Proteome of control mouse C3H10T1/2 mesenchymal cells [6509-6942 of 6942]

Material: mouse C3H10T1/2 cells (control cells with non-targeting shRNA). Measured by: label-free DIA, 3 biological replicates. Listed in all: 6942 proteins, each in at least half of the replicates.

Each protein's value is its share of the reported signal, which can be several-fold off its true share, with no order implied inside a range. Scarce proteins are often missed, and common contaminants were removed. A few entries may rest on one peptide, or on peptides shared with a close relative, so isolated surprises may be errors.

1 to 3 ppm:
gene_name	description
Abca1	Phospholipid-transporting ATPase ABCA1
Acer3	Alkaline ceramidase 3
Actn3	Alpha-actinin-3
Ahi1	Jouberin
Alg14	UDP-N-acetylglucosamine transferase subunit ALG14
Anapc11	Anaphase-promoting complex subunit 11
Ankrd39	Ankyrin repeat domain-containing protein 39
Ano8	Anoctamin-8
Antxr2	Anthrax toxin receptor 2
Aoc3/Aoc2	Amine oxidase [copper-containing] 3
Arhgap6	Rho GTPase-activating protein 6
Arrdc1	Arrestin domain-containing protein 1
Aspm	Abnormal spindle-like microcephaly-associated protein homolog
Atat1	Alpha-tubulin N-acetyltransferase 1
Atg10	Ubiquitin-like-conjugating enzyme ATG10
Atp23	Mitochondrial inner membrane protease ATP23 homolog
Atxn7	Ataxin-7
B4gat1	Beta-1,4-glucuronyltransferase 1
Baz2b	Bromodomain adjacent to zinc finger domain protein 2B
Bloc1s6	Biogenesis of lysosome-related organelles complex 1 subunit 6
Bmi1	Polycomb complex protein BMI-1
C1ra	Complement C1r-A subcomponent
C1s1	Complement C1s-1 subcomponent
Cables2	CDK5 and ABL1 enzyme substrate 2
Cachd1	VWFA and cache domain-containing protein 1
Ccdc15	Coiled-coil domain-containing protein 15
Cchcr1	Coiled-coil alpha-helical rod protein 1
Cd80	T-lymphocyte activation antigen CD80
Cdc20	Cell division cycle protein 20 homolog
Cdca7l	Cell division cycle-associated 7-like protein
Cdh13	Cadherin-13
Cdk2ap1	Cyclin-dependent kinase 2-associated protein 1
Cenpk	Centromere protein K
Cenps	Centromere protein S
Cep152	Centrosomal protein of 152 kDa
Cep68	Centrosomal protein of 68 kDa
Cep78	Centrosomal protein of 78 kDa
Cep83	Centrosomal protein of 83 kDa
Cfap298	Cilia- and flagella-associated protein 298
Cfap300	Cilia- and flagella-associated protein 300
Cgnl1	Cingulin-like protein 1
Chd6	Chromodomain-helicase-DNA-binding protein 6
Clcn7	H(+)/Cl(-) exchange transporter 7
Clip3	CAP-Gly domain-containing linker protein 3
Cnksr3	Connector enhancer of kinase suppressor of ras 3
Cnnm2	Metal transporter CNNM2
Coprs	Coordinator of PRMT5 and differentiation stimulator
Crim1	Cysteine-rich motor neuron 1 protein
Cry2	Cryptochrome-2
Csf1	Macrophage colony-stimulating factor 1
Cwf19l2	CWF19-like protein 2
Dbn1	Drebrin
Ddit4	DNA damage-inducible transcript 4 protein
Desi2	Deubiquitinase DESI2
Dgkh	Diacylglycerol kinase eta
Dgkq	Diacylglycerol kinase theta
Dhrs11	Dehydrogenase/reductase SDR family member 11
Dipk1b	Divergent protein kinase domain 1B
Dnaaf2	Protein kintoun
Dnph1	5-hydroxymethyl-dUMP N-hydrolase
Dolpp1	Dolichyldiphosphatase 1
Dusp11	RNA/RNP complex-1-interacting phosphatase
Dusp6	Dual specificity protein phosphatase 6
Dynlrb1	Dynein light chain roadblock-type 1
Efcab7	EF-hand calcium-binding domain-containing protein 7
Emilin1	EMILIN-1
Enkd1	Enkurin domain-containing protein 1
Enpp1	Ectonucleotide pyrophosphatase/phosphodiesterase family member 1
Epb41l4b	Band 4.1-like protein 4B
Ern1	Serine/threonine-protein kinase/endoribonuclease IRE1
Evc	EvC complex member EVC
Exoc6	Exocyst complex component 6
Exosc3	Exosome complex component RRP40
Exosc7	Exosome complex exonuclease RRP42
Fam110a	Protein FAM110A
Fam117b	Protein FAM117B
Fbxl4	F-box/LRR-repeat protein 4
Flrt2	Leucine-rich repeat transmembrane protein FLRT2
Foxm1	Forkhead box protein M1
Fzd1	Frizzled-1
Gab2	GRB2-associated-binding protein 2
Gabarapl1/Gabarap	Gamma-aminobutyric acid receptor-associated protein-like 1
Gbp4	Guanylate-binding protein 4
Gid8	Glucose-induced degradation protein 8 homolog
Gng10	Guanine nucleotide-binding protein G(I)/G(S)/G(O) subunit gamma-10
Golph3l	Golgi phosphoprotein 3-like
Gon4l	GON-4-like protein
Gse1	Genetic suppressor element 1
Gtf2h3	General transcription factor IIH subunit 3
Gtf3a	Transcription factor IIIA
Hirip3	HIRA-interacting protein 3
Iah1	Isoamyl acetate-hydrolyzing esterase 1 homolog
Ice1	Little elongation complex subunit 1
Il10rb	Interleukin-10 receptor subunit beta
Ino80d	INO80 complex subunit D
Inpp5k	Inositol polyphosphate 5-phosphatase K
Iqgap2	Ras GTPase-activating-like protein IQGAP2
Irf2	Interferon regulatory factor 2
Itm2c	Integral membrane protein 2C
Itpkc	Inositol-trisphosphate 3-kinase C
Jade1	Protein Jade-1
Kiaa0513	Uncharacterized protein KIAA0513
Klf6	Krueppel-like factor 6
Kmt2c	Histone-lysine N-methyltransferase 2C
Lhfpl6	LHFPL tetraspan subfamily member 6 protein
Lifr	Leukemia inhibitory factor receptor
Lipt1	Lipoyl amidotransferase LIPT1, mitochondrial
Lrr1	Leucine-rich repeat protein 1
Lrrc8e	Volume-regulated anion channel subunit LRRC8E
Maff	Transcription factor MafF
Magi1	Membrane-associated guanylate kinase, WW and PDZ domain-containing protein 1
Mapk8ip3	C-Jun-amino-terminal kinase-interacting protein 3
Mapkapk5	MAP kinase-activated protein kinase 5
Marchf6	E3 ubiquitin-protein ligase MARCHF6
Mblac2	Acyl-coenzyme A thioesterase MBLAC2
Mcf2l	Guanine nucleotide exchange factor DBS
Mdm2	E3 ubiquitin-protein ligase Mdm2
Mecom	Histone-lysine N-methyltransferase MECOM
Megf10	Multiple epidermal growth factor-like domains protein 10
Met	Hepatocyte growth factor receptor
Mex3d	RNA-binding protein MEX3D
Micu3	Calcium uptake protein 3, mitochondrial
Mier3	Mesoderm induction early response protein 3
Mis18bp1	Mis18-binding protein 1
Mknk1	MAP kinase-interacting serine/threonine-protein kinase 1
Mrgbp	MRG/MORF4L-binding protein
Mrpl57	Large ribosomal subunit protein mL63
Msantd4	Myb/SANT-like DNA-binding domain-containing protein 4
Mthfd2l	Bifunctional methylenetetrahydrofolate dehydrogenase/cyclohydrolase 2, mitochondrial
Mup6/Mup11/Mup1/…	Major urinary protein 6
Mybl2	Myb-related protein B
Myl3/Myl1	Myosin light chain 3
Mysm1	Deubiquitinase MYSM1
Nccrp1	F-box only protein 50
Ndfip2	NEDD4 family-interacting protein 2
Ndufaf4	NADH dehydrogenase [ubiquinone] 1 alpha subcomplex assembly factor 4
Nedd9	Enhancer of filamentation 1
Nfyc	Nuclear transcription factor Y subunit gamma
Nin	Ninein
Ninj1	Ninjurin-1
Nme3	Nucleoside diphosphate kinase 3
Noct	Nocturnin
Nprl2	GATOR1 complex protein NPRL2
Ntpcr	Cancer-related nucleoside-triphosphatase homolog
Nudt13	NAD(P)H pyrophosphatase NUDT13, mitochondrial
Nudt15	Nucleotide triphosphate diphosphatase NUDT15
Ogn	Mimecan
Oma1	Metalloendopeptidase OMA1, mitochondrial
Orc6	Origin recognition complex subunit 6
Osbpl6	Oxysterol-binding protein-related protein 6
Otud1	OTU domain-containing protein 1
Pacc1	Proton-activated chloride channel
Parp8	Protein mono-ADP-ribosyltransferase PARP8
Patz1	POZ (BTB) and AT hook-containing zinc finger 1
Pcgf2	Polycomb group RING finger protein 2
Pcnx3	Pecanex-like protein 3
Pdcd7	Programmed cell death protein 7
Pde2a	cGMP-dependent 3',5'-cyclic phosphodiesterase
Pde4dip	Myomegalin
Per1	Period circadian protein homolog 1
Pex12	Peroxisome assembly protein 12
Pfkfb2	6-phosphofructo-2-kinase/fructose-2,6-bisphosphatase 2
Pfn3	Profilin-3
Phf20	PHD finger protein 20
Pigl	N-acetylglucosaminyl-phosphatidylinositol de-N-acetylase
Pimreg	Protein PIMREG
Plcg2	1-phosphatidylinositol 4,5-bisphosphate phosphodiesterase gamma-2
Plekha8	Pleckstrin homology domain-containing family A member 8
Plekhg2	Pleckstrin homology domain-containing family G member 2
Plekhg3	Pleckstrin homology domain-containing family G member 3
Pnpla7	Patatin-like phospholipase domain-containing protein 7
Polg	DNA polymerase subunit gamma-1
Polh	DNA polymerase eta
Poli	DNA polymerase iota
Polk	DNA polymerase kappa
Ppip5k1	Inositol hexakisphosphate and diphosphoinositol-pentakisphosphate kinase 1
Ppm1m	Protein phosphatase 1M
Ppp2r3c	Serine/threonine-protein phosphatase 2A regulatory subunit B'' subunit gamma
Ppt1	Palmitoyl-protein thioesterase 1
Pradc1	Protease-associated domain-containing protein 1
Prdm15	PR domain zinc finger protein 15
Prpf18	Pre-mRNA-splicing factor 18
Prss23	Serine protease 23
Ptdss1	Phosphatidylserine synthase 1
Ptprj	Receptor-type tyrosine-protein phosphatase eta
Pwwp2a	PWWP domain-containing protein 2A
Q5XFZ0	UPF0711 protein C18orf21 homolog
Q8K039	Uncharacterized protein KIAA1143 homolog
Raet1d	Retinoic acid early-inducible protein 1-delta
Rc3h2	Roquin-2
Rce1	CAAX prenyl protease 2
Rgs12	Regulator of G-protein signaling 12
Rmi1	RecQ-mediated genome instability protein 1
Rnase4	Ribonuclease 4
Rnf10	E3 ubiquitin-protein ligase RNF10
Rnf146	E3 ubiquitin-protein ligase RNF146
Rnf149	E3 ubiquitin-protein ligase RNF149
Rpp40	Ribonuclease P protein subunit p40
Rps6ka5	Ribosomal protein S6 kinase alpha-5
Rsrc1	Serine/Arginine-related protein 53
S100b	Protein S100-B
S1pr2	Sphingosine 1-phosphate receptor 2
Sdccag8	Serologically defined colon cancer antigen 8 homolog
Selenop	Selenoprotein P
Selp	P-selectin
Setx	Probable helicase senataxin
Sfrp1	Secreted frizzled-related protein 1
Sh2b1	SH2B adapter protein 1
Sh2b2	SH2B adapter protein 2
Sh3bp2	SH3 domain-binding protein 2
Sike1	Suppressor of IKBKE 1
Sinhcaf	SIN3-HDAC complex-associated factor
Sirt3	NAD-dependent protein deacetylase sirtuin-3
Sirt7	NAD-dependent protein deacetylase sirtuin-7
Slc25a15	Mitochondrial ornithine transporter 1
Slc25a36	Solute carrier family 25 member 36
Slc27a1	Long-chain fatty acid transport protein 1
Slc29a3	Equilibrative nucleoside transporter 3
Slc48a1	Heme transporter HRG1
Slf1	SMC5-SMC6 complex localization factor protein 1
Slpi	Antileukoproteinase
Smim15	Small integral membrane protein 15
Snrnp48	U11/U12 small nuclear ribonucleoprotein 48 kDa protein
Snrpc	U1 small nuclear ribonucleoprotein C
Sord	Sorbitol dehydrogenase
Sos2	Son of sevenless homolog 2
Sox18/Sox8/Sox9/…	Transcription factor SOX-18
Sp1	Transcription factor Sp1
Spin4	Spindlin-4
Spire2	Protein spire homolog 2
Stard3	StAR-related lipid transfer protein 3
Stimate	Store-operated calcium entry regulator STIMATE
Stx11	Syntaxin-11
Svs4	Seminal vesicle secretory protein 4
Tada1	Transcriptional adapter 1
Taf1a	TATA box-binding protein-associated factor RNA polymerase I subunit A
Tbc1d12	TBC1 domain family member 12
Tbc1d25	TBC1 domain family member 25
Tbc1d31	TBC1 domain family member 31
Tceanc2	Transcription elongation factor A N-terminal and central domain-containing protein 2
Tent4a	Terminal nucleotidyltransferase 4A
Tgfbr2	TGF-beta receptor type-2
Tigar	Fructose-2,6-bisphosphatase TIGAR
Tm2d3	TM2 domain-containing protein 3
Tmco6	Transmembrane and coiled-coil domain-containing protein 6
Tmem131	Transmembrane protein 131
Tmem14c	Transmembrane protein 14C
Tmem259	Membralin
Tmem50b	Transmembrane protein 50B
Tnfrsf10b	Tumor necrosis factor receptor superfamily member 10B
Tnfrsf11b	Tumor necrosis factor receptor superfamily member 11B
Tnrc6c	Trinucleotide repeat-containing gene 6C protein
Top3a	DNA topoisomerase 3-alpha
Trmt13	tRNA:m(4)X modification enzyme TRM13 homolog
Trpm4	Transient receptor potential cation channel subfamily M member 4
Ttc28	Tetratricopeptide repeat protein 28
Tubb1	Tubulin beta-1 chain
Ube2t	Ubiquitin-conjugating enzyme E2 T
Ube3d	E3 ubiquitin-protein ligase E3D
Ubl3	Ubiquitin-like protein 3
Ubn1	Ubinuclein-1
Urm1	Ubiquitin-related modifier 1
Usp12	Ubiquitin carboxyl-terminal hydrolase 12
Usp22	Ubiquitin carboxyl-terminal hydrolase 22
Vill	Villin-like protein
Vps13b	Intermembrane lipid transfer protein VPS13B
Whr1	Winged helix repair factor 1
Wwox	WW domain-containing oxidoreductase
Yeats2	YEATS domain-containing protein 2
Yju2b	Probable splicing factor YJU2B
Ypel5	Protein yippee-like 5
Zbtb20	Zinc finger and BTB domain-containing protein 20
Zc3h12a/Zc3h12d/Zc3h12c	Endoribonuclease ZC3H12A
Zcrb1	Zinc finger CCHC-type and RNA-binding motif-containing protein 1
Zfp62	Zinc finger protein 62
Zfx	Zinc finger X-chromosomal protein
Zik1	Zinc finger protein interacting with ribonucleoprotein K
Zkscan3	Zinc finger protein with KRAB and SCAN domains 3
Znf263	Zinc finger protein 263
Znf32	Zinc finger protein 32
Znf507	Zinc finger protein 507
Znf532	Zinc finger protein 532
Znf574	Zinc finger protein 574
Znf740	Zinc finger protein 740
Znf787	Zinc finger protein 787
Znf865	Zinc finger protein 865
Znhit3	Zinc finger HIT domain-containing protein 3
Zrsr2-ps1/Zrsr2	U2 small nuclear ribonucleoprotein auxiliary factor 35 kDa subunit-related protein 2-like
Zswim7	Zinc finger SWIM domain-containing protein 7

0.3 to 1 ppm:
symbol	protein
Abl1	Tyrosine-protein kinase ABL1
Adamtsl4	ADAMTS-like protein 4
Alg13	UDP-N-acetylglucosamine transferase subunit ALG13
Amn1	Protein AMN1 homolog
Ankrd13b	Ankyrin repeat domain-containing protein 13B
Anks6	Ankyrin repeat and SAM domain-containing protein 6
Apc	Adenomatous polyposis coli protein
Arsk	Arylsulfatase K
Atf4	Cyclic AMP-dependent transcription factor ATF-4
Atpsckmt	ATP synthase subunit C lysine N-methyltransferase
Bcap29	B-cell receptor-associated protein 29
Bok	Bcl-2-related ovarian killer protein
Btbd7	BTB/POZ domain-containing protein 7
C2cd2l	Phospholipid transfer protein C2CD2L
Ccdc66	Coiled-coil domain-containing protein 66
Cdca7	Cell division cycle-associated protein 7
Cdk8	Cyclin-dependent kinase 8
Cdkl2	Cyclin-dependent kinase-like 2
Cep164	Centrosomal protein of 164 kDa
Cep20	Centrosomal protein 20
Cgrrf1	Cell growth regulator with RING finger domain protein 1
Clk1	Dual specificity protein kinase CLK1
Cracd	Capping protein-inhibiting regulator of actin dynamics
Crcp	DNA-directed RNA polymerase III subunit RPC9
Cyth3	Cytohesin-3
D8Ertd738e	Leydig cell tumor 10 kDa protein homolog
Dda1	DET1- and DDB1-associated protein 1
Dgkz	Diacylglycerol kinase zeta
Dhx34	Probable ATP-dependent RNA helicase DHX34
Dlg4	Disks large homolog 4
Dop1b	Protein DOP1B
Dpys	Dihydropyrimidinase
Dtd1	D-aminoacyl-tRNA deacylase 1
Dzip1l	Cilium assembly protein DZIP1L
Ebf2	Transcription factor COE2
Eef2kmt	Protein-lysine N-methyltransferase EEF2KMT
Eif1b	Eukaryotic translation initiation factor 1b
Eif4e3	Eukaryotic translation initiation factor 4E type 3
Entr1	Endosome-associated-trafficking regulator 1
Esco1	N-acetyltransferase ESCO1
Fam131b	Protein FAM131B
Fancc	Fanconi anemia group C protein homolog
Fbln5	Fibulin-5
Gabpb1	GA-binding protein subunit beta-1
Gas2l3	GAS2-like protein 3
Gata4	Transcription factor GATA-4
Gemin7	Gem-associated protein 7
Glt8d2	Glycosyltransferase 8 domain-containing protein 2
Gpatch2	G patch domain-containing protein 2
Gzf1	GDNF-inducible zinc finger protein 1
Hexim2	Protein HEXIM2
Hlcs	Biotin--protein ligase
Hoxa5	Homeobox protein Hox-A5
Ift43	Intraflagellar transport protein 43 homolog
Igfbp6	Insulin-like growth factor-binding protein 6
Igsf3	Immunoglobulin superfamily member 3
Irak1bp1	Interleukin-1 receptor-associated kinase 1-binding protein 1
Itgb3bp	Centromere protein R
Katnbl1	KATNB1-like protein 1
Lin9	Protein lin-9 homolog
Litaf	Lipopolysaccharide-induced tumor necrosis factor-alpha factor homolog
Lrp6/Lrp5	Low-density lipoprotein receptor-related protein 6
Ltbr	Tumor necrosis factor receptor superfamily member 3
Med28	Mediator of RNA polymerase II transcription subunit 28
Mindy4	Probable ubiquitin carboxyl-terminal hydrolase MINDY-4
Mrpl52	Large ribosomal subunit protein mL52
Mus81	Structure-specific endonuclease subunit MUS81
Myo5b	Unconventional myosin-Vb
Nckap5l	Nck-associated protein 5-like
Ninl	Ninein-like protein
Nphp4	Nephrocystin-4
Odc1	Ornithine decarboxylase
Ophn1	Oligophrenin-1
Ostc	Oligosaccharyltransferase complex subunit OSTC
Otx1	Homeobox protein OTX1
Pagr1a	PAXIP1-associated glutamate-rich protein 1A
Paip2	Polyadenylate-binding protein-interacting protein 2
Paqr4	Progestin and adipoQ receptor family member 4
Pknox1	Homeobox protein PKNOX1
Plau	Urokinase-type plasminogen activator
Ppm1d	Protein phosphatase 1D
Qpctl	Glutaminyl-peptide cyclotransferase-like protein
Rab8b	Ras-related protein Rab-8B
Rbbp8	DNA endonuclease RBBP8
Rbms1	RNA-binding motif, single-stranded-interacting protein 1
Rbx1	E3 ubiquitin-protein ligase RBX1
Rell1	RELT-like protein 1
Rit1	GTP-binding protein Rit1
Rnf169	E3 ubiquitin-protein ligase RNF169
Rnf4	E3 ubiquitin-protein ligase RNF4
Sdc2	Syndecan-2
Sdhaf1	Succinate dehydrogenase assembly factor 1, mitochondrial
Sema7a	Semaphorin-7A
Senp5	Sentrin-specific protease 5
Sh3tc2	SH3 domain and tetratricopeptide repeat-containing protein 2
Sirt5	NAD-dependent protein deacylase sirtuin-5, mitochondrial
Skp2	S-phase kinase-associated protein 2
Slc25a39	Mitochondrial glutathione transporter SLC25A39
Slc41a2	Solute carrier family 41 member 2
Smim29	Small integral membrane protein 29
Smoc2	SPARC-related modular calcium-binding protein 2
Snap23	Synaptosomal-associated protein 23
Stau2	Double-stranded RNA-binding protein Staufen homolog 2
Strada	STE20-related kinase adapter protein alpha
Tcf19	Transcription factor 19-like protein
Tedc1	Tubulin epsilon and delta complex protein 1
Tent2	Poly(A) RNA polymerase GLD2
Thap4	Peroxynitrite isomerase THAP4
Tmcc3	Transmembrane and coiled-coil domain protein 3
Tmem53	Transmembrane protein 53
Tmtc4	Protein O-mannosyl-transferase TMTC4
Tnfrsf23	Tumor necrosis factor receptor superfamily member 23
Traf5	TNF receptor-associated factor 5
Tspan4	Tetraspanin-4
Ttc7a	Tetratricopeptide repeat protein 7A
Ubash3b	Ubiquitin-associated and SH3 domain-containing protein B
Ubxn2a	UBX domain-containing protein 2A
Uqcrq	Cytochrome b-c1 complex subunit 8
Usp37	Ubiquitin carboxyl-terminal hydrolase 37
Utp14b	U3 small nucleolar RNA-associated protein 14 homolog B
Vgll4	Transcription cofactor vestigial-like protein 4
Vps37c	Vacuolar protein sorting-associated protein 37C
Wbp4	WW domain-binding protein 4
Xpa	DNA repair protein complementing XP-A cells homolog
Zbtb14	Zinc finger and BTB domain-containing protein 14
Zbtb43	Zinc finger and BTB domain-containing protein 43
Zbtb49	Zinc finger and BTB domain-containing protein 49
Zbtb7b	Zinc finger and BTB domain-containing protein 7B
Zc4h2	Zinc finger C4H2 domain-containing protein
Znf131	Zinc finger protein 131
Znf318	Zinc finger protein 318
Znf335	Zinc finger protein 335
Znf629	Zinc finger protein 629
Znf667	Zinc finger protein 667
Zscan12	Zinc finger and SCAN domain-containing protein 12

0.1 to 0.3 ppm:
gene	protein_name
Cdadc1	Cytidine and dCMP deaminase domain-containing protein 1
Fam171a2	Protein FAM171A2
H2-T23	H-2 class I histocompatibility antigen, D-37 alpha chain
Hipk2	Homeodomain-interacting protein kinase 2
Mid2	Probable E3 ubiquitin-protein ligase MID2
mt-Co3	Cytochrome c oxidase subunit 3
Ptp4a3	Protein tyrosine phosphatase type IVA 3
Rnf150	RING finger protein 150
Snupn	Snurportin-1
St7l	Suppressor of tumorigenicity 7 protein-like